EMI domain containing 1 (EMID1), Bos taurus

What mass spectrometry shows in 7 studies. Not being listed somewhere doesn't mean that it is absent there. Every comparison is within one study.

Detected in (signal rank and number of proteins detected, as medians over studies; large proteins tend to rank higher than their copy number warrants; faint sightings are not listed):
- oocytes — #200 of 700 (2 studies, 200 to 210)
- cumulus cells — #730 of 2100 (1 study)
- blastocyst — #830 of 2200 (2 studies, 280 to 1400)
- embryo — #750 of 1700 (1 study)
- 4-6 cell embryo — #930 of 1600 (1 study)
- 8-12 cell embryo — #1000 of 1600 (1 study)

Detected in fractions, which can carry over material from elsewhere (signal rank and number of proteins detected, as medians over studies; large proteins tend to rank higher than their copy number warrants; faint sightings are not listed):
- ovarian cortex, decellularized extracellular matrix — #370 of 1900 (1 study)
- ovarian medulla, decellularized extracellular matrix — #470 of 2200 (1 study)

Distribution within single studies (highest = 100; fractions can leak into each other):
- ovarian cortex decellularized extracellular matrix 100, ovarian medulla decellularized extracellular matrix 80, endometrium decellularized extracellular matrix 23, oviduct decellularized extracellular matrix 22